Schizosaccharomyces pombe oga1, Ribosome-associated protein oga1

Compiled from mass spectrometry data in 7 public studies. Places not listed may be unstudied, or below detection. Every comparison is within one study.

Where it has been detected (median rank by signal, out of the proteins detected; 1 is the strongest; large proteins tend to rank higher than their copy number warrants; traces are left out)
* cultured cells	#110 of 1800 (4 studies, 46 to 120)

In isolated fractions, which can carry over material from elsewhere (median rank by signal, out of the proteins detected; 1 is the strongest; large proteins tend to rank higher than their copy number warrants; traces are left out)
* cultured cells, culture medium	#9 of 2800 (1 study)

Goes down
* Schizosaccharomyces pombe whole-cell lysates | phosphate-free medium for 8 h vs before starvation | 1.9×
* Schizosaccharomyces pombe whole-cell lysates | phosphate-free medium for 12 h vs before starvation | 3×
* Schizosaccharomyces pombe whole-cell lysates | phosphate-free medium for 24 h vs before starvation | 4.3×
* culture medium of Schizosaccharomyces pombe cells grown in defined synthetic medium for 12 h | phosphate starvation for 12 h vs phosphate-replete medium | 2.4× (n=3)

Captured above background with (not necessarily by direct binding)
* anti-GFP pull-downs from fission yeast cells | Hap2-GFP pull-down vs untagged control | 2.4× (n=3)